SSHG_01799, Fructose-1,6-bisphosphatase in Streptomyces albus [D6B2E0]

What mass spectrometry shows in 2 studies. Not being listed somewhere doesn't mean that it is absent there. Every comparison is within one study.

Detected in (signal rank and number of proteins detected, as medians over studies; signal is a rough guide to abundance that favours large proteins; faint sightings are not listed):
- cultured cells; no. 590 of 1800 (2 studies, 110 to 1100)

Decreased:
- 1 copy of CYP119 vs control strain without CYP119, in Streptomyces albus cultures grown in test tubes for 1 day: 1.6x (n=6)
- 3 copies of CYP119 vs control strain without CYP119, in Streptomyces albus cultures grown in test tubes for 1 day: 1.9x (n=6)